## TERT (Telomerase reverse transcriptase), Homo sapiens [O14746]

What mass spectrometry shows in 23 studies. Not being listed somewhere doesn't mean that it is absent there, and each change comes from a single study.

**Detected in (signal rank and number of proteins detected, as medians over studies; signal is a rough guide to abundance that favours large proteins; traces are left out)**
1BR3-hTERT cells | no. 840 of 7400 (1 study)
BJ-5ta cells | no. 1000 of 6400 (1 study)
HSMM-C3 cells | no. 1000 of 4100 (1 study)
bone marrow stromal stem cells | no. 1000 of 3700 (1 study)
HBEC3-KT cells | no. 1200 of 4600 (1 study)
myoblasts | no. 940 of 2000 (1 study)
myotubes | no. 1100 of 2100 (1 study)
DKFZ-BT66 cells | no. 2500 of 5700 (1 study)
DKFZ-BT40 cells | no. 2800 of 5600 (1 study)
ovarian carcinoma | no. 2500 of 4400 (1 study)
QH cells | no. 2300 of 3500 (1 study)
RPTEC/TERT1 cells | no. 2700 of 4000 (1 study)
breast | no. 3600 of 5900 (1 study)
RD cells | no. 3400 of 5100 (1 study)
MCF7 cells | no. 4300 of 6600 (3 studies, 1100 to 4400)

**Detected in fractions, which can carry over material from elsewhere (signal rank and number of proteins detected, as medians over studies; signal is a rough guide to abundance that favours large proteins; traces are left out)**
myoblasts, membranes | no. 670 of 3000 (1 study)

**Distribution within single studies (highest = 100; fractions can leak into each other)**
HBMEC/ciB cells crude membranes 100, HBMEC/ciB cells plasma membrane 90, hCMEC/D3 cells plasma membrane 11, hCMEC/D3 cells crude membranes 8

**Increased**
human HFFF-TERT fibroblasts | MG132 (from 2 h after infection) vs no MG132, in vaccinia virus infection at 12 h | 2.2-fold (n=3)

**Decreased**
human 1BR3-hTERT immortalized fibroblasts | 6 Gy irradiation (48 h) vs untreated, in PBRM1 knockout cells | 1.3-fold (n=2)
human ASC/TERT1 adipose-derived mesenchymal stem cells carrying an empty vector | osteogenic induction for 14 days vs growth medium (day 0), mock control cells | 1.9-fold (n=3)
human ASC/TERT1 adipose-derived mesenchymal stem cells carrying a control shRNA vector | osteogenic induction for 14 days vs growth medium (day 0), control shRNA cells | 1.6-fold (n=3)
human fibroblast cells | Sendai virus (6 h) vs uninfected | 1.3-fold (n=2)
human HFFF-TERT fibroblasts | vaccinia virus 6 h vs 18 h mock | 1.9-fold (n=3)
human HFFF-TERT fibroblasts | vaccinia virus 8 h vs 18 h mock | 2.7-fold (n=3)
human HFFF-TERT fibroblasts | vaccinia virus 12 h vs 18 h mock | 3.1-fold (n=3)
human HFFF-TERT fibroblasts | vaccinia virus 18 h vs 18 h mock | 3.2-fold (n=3)
human HFFF-TERT fibroblasts | vaccinia virus vs mock, both with AraC for 6 h | 2.3-fold (n=3)
human induced pluripotent stem cells 201B7 vs human dermal fibroblasts HDF1388 in culture | iPSC 201B7 vs parental dermal fibroblasts | 5.6-fold (n=3)
immortalized human KM155C25 skeletal muscle satellite cells | differentiation day 1 (24 h) vs proliferating myoblasts (day -1) | 1.7-fold (n=3)
immortalized human KM155C25 skeletal muscle satellite cells | differentiation day 2 (48 h) vs proliferating myoblasts (day -1) | 2.9-fold (n=3)
immortalized human KM155C25 skeletal muscle satellite cells | differentiation day 3 (72 h) vs proliferating myoblasts (day -1) | 3-fold (n=3)
immortalized human KM155C25 skeletal muscle satellite cells | differentiation day 4 (96 h) vs proliferating myoblasts (day -1) | 3-fold (n=3)
human PANC-1 pancreatic carcinoma cells | vvDD-IL2 vaccinia virus infection vs mock | 1.5-fold (n=4)

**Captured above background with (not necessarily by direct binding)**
streptavidin pull-downs from human cells with doxycycline-induced NRAS Q61R expression after 14 days of senescence induction | 673A-MA probe pull-down vs DMSO no-probe control | 7.3-fold (n=4)

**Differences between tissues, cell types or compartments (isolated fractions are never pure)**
Homo sapiens plasma membrane | HBMEC/ciB vs hCMEC/D3 plasma membrane | 8.3-fold higher (n=3)